**DST, dystonin, Danio rerio [ENSDARP00000087212]**

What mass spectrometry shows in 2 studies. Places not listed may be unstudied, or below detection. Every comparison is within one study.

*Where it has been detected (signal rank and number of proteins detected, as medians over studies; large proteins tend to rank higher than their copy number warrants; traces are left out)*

- embryo [#3800 of 7700 (1 study)]
- ventricle [#3200 of 5000 (1 study)]
- atrium [#3700 of 5300 (1 study)]